Caenorhabditis elegans ssp-9 – Sperm-specific class P protein 9/11 [Q23058]

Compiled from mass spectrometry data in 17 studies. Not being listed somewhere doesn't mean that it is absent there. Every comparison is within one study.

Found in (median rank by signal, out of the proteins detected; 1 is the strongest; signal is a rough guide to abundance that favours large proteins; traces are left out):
- adult worm; rank 270 of 2100 (1 study)
- whole organism; rank 570 of 3800 (5 studies, 300 to 2100)
- whole body; rank 760 of 4900 (6 studies, 120 to 1200)
- whole animal; rank 1400 of 3300 (2 studies, 1000 to 1800)
- young adult; rank 2600 of 4900 (1 study)

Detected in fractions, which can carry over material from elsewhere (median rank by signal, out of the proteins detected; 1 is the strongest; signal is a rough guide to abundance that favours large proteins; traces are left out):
- whole-animal lysate, soluble fraction; rank 1100 of 4000 (1 study)

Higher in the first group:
- single whole adult Caenorhabditis elegans worms | adult day 10 vs adult day 5 | 2.8x (n=10)
- whole adult Caenorhabditis elegans worms fed E. coli HT115 | tif-1A RNAi vs control RNAi at adult day 12 | 3.1x (n=5)
- whole adult wild-type Caenorhabditis elegans worms | 15 °C vs 20 °C, both vehicle control (HCl) | 5.3x (n=4)
- whole 4-day-old adult Caenorhabditis elegans EG1285 unc-47p::GFP GABAergic reporter worms | 200 µg/mL silica nanoparticles vs water mock control | 2x (n=6)

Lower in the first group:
- single whole adult Caenorhabditis elegans worms | adult day 5 vs adult day 1 | 3.8x (n=11)
- whole adult Caenorhabditis elegans worms fed E. coli HT115 | adult day 12 vs adult day 2, both control RNAi | 12x (n=5)

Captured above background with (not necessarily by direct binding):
- streptavidin pull-downs of biotinylated proteins from whole L4/young adult Caenorhabditis elegans MP3 strain | SUTU-7::TurboID pull-down in maco-1 mutant vs SEC-61.B TurboID control | 2.3x (n=3)